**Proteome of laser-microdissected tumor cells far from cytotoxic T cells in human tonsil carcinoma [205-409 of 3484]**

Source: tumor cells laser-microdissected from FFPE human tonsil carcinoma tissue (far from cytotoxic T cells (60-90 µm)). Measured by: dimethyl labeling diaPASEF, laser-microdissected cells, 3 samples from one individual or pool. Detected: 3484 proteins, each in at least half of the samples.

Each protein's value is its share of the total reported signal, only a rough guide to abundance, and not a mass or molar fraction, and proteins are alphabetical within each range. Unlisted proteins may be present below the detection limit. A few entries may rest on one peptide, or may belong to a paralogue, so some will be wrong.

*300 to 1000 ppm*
ACOT13
ACTG2
ADD3
ADIRF
AHCY
AHNAK
AIMP2
AKR1A1
AKR1C2
ALDH3A2
ANXA4
APEH
APMAP
APRT
AQP5
ATP1A1
ATP2A2
ATP5IF1
ATP5MF
ATP5PB
ATP5PO
BUB3
CAND2
CAPZA1
CAPZB
CCT2
CCT5
CCT8
CD74
CDC37
CDH1
CDKN2A
CEACAM5
CHMP4A
CIRBP
CISD2
CKB
CNN2
COL4A2
CPNE1
CSTF2
CTBP2
CYB5B
CYRIB
DAD1
DDRGK1
DECR1
DEK
DFFA
DHX15
DLST
DNAJB1
DNPEP
DSP
ECI1
EEF1G
EEF2
EHD4
EIF2B1
EIF3F
EIF3G
ELOB
EPHX1
EPPK1
ERH
ERP29
ETFA
EWSR1
EZR
FAM98B
FBP1
FLNC
FSCN1
FTH1
FUBP1
G3BP1
GLUD1
GSS
GSTK1
H2AZ1/H2AZ2
HADH
HAT1
HDGFL2
HNRNPA2B1
HNRNPAB
HNRNPDL
HNRNPF
HNRNPU
HSPA5
HSPA9
HSPE1
IFI16
IGHV3-30/IGHV3-30-5
IGKV1-5
IGKV3D-20
IGLV3-10/IGLV3-1
IGLV7-46/IGLV7-43
ITGA2
KHSRP
KPNB1
KRT38
KRT9
LDHB
LGALS1
LIG1
LUC7L2
LYN
MACROH2A1
MAPRE1
MATR3
MCM5
MCM6
MDH1
MSN
MT-CO2
MTCH1
MTPN
MYH14
MYH9
MYL6
NAP1L4
NARS1
NIBAN2
NME3
NSFL1C
P4HB
PA2G4
PABPC1
PCBP1
PDHA1
PDHB
PDHX
PDIA3
PFKP
PGK2
PGLS
PGM5
PHB2
PKN2
PKP1
PPP2R2A
PRDX5
PRPS2
PSMA1
PSMA3
PSMA4
PSMA5
PSMB1
PTBP1
PTGR1
PTMS
RBM39
RBMX
RNPS1
RPA1
RPL13
RPL15
RPL3
RPL31
RPL7A
RPN2
RPS10
RPS11
RPS12
RPS14
RPS18
RPS19
RPS2
RPS4X
RPS8
RPSA
S100A6
SAE1
SERPINA1
SERPINA3
SERPINB9
SFPQ
SLC1A5
SND1
SNRNP70
SOD2
SPCS2
SRA1
SRSF11
SSBP1
STOM
TAPBPL
TCEA1
TCEA3
TMEM33
TMPO
TPI1
TRA2B
TRAP1
TUBA4A
TUBB2A
TUFM
UBA1
UQCC2
USP14
VCP
VPS26A
WARS1
XRCC6
YWHAQ